SPBC4F6.12, LIM domain-containing protein C4F6.12 in Schizosaccharomyces pombe

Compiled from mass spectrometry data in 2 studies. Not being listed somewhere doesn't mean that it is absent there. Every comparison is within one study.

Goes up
thiamine (3 h, slp1 repression) vs no thiamine (3 h) [fission yeast p41-nmt1:slp1 cells grown in EMM]: 5.3× (n=4)
thiamine (4 h, slp1 repression) vs 0 h [fission yeast p41-nmt1:slp1 cells grown in EMM]: 6.8× (n=4)
thiamine (5 h, slp1 repression) vs 0 h [fission yeast p41-nmt1:slp1 cells grown in EMM]: 7× (n=4)
thiamine (6 h, slp1 repression) vs 0 h [fission yeast p41-nmt1:slp1 cells grown in EMM]: 5.9× (n=4)

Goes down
phosphate starvation for 12 h vs phosphate-replete medium [culture medium of Schizosaccharomyces pombe cells grown in defined synthetic medium for 12 h]: 1.6× (n=3)